**Mycobacterium tuberculosis metK (S-adenosylmethionine synthase) [P9WGV1]**

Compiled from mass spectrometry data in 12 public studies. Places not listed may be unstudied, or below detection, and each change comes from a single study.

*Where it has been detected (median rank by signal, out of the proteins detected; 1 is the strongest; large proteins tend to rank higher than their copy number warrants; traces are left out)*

- cultured cells	#72 of 2000 (11 studies, middle half 48 to 120)

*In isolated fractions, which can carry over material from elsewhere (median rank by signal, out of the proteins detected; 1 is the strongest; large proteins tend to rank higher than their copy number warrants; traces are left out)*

- cultured cells, culture medium	#73 of 760 (2 studies, 16 to 130)

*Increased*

- culture filtrate of Mycobacterium tuberculosis clinical isolate S169 cultures | acid stress pH 4.5 vs pH 6.5 | 3.7-fold (n=3)